ES1 protein homolog, mitochondrial-like (LOC106612300), Salmo salar

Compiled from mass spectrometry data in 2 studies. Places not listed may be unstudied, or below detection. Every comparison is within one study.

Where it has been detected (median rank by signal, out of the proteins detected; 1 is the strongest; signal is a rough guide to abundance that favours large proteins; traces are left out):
* skin mucus: rank 110 of 860 (1 study)
* telencephalon: rank 440 of 9700 (1 study)
* pituitary gland: rank 490 of 9400 (1 study)
* medulla oblongata: rank 4200 of 9100 (1 study)
* cerebellum: rank 5400 of 9300 (1 study)
* optic tectum: rank 5700 of 9400 (1 study)